Title: CD630_15610 – Xanthine dehydrogenase accessory factor in Clostridioides difficile

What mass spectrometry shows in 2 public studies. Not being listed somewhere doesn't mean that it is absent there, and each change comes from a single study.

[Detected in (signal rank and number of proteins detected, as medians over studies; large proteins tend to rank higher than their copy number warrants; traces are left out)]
  cultured cells (Clostridioides difficile with Agathobacter rectalis) [rank 880 of 1700 (1 study)]
  cultured cells [rank 1200 of 1700 (2 studies, 1100 to 1300)]

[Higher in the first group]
  Clostridioides difficile 630 grown anaerobically in mGAM medium; co-culture with Agathobacter rectalis vs mono-culture: 1.9× (n=4)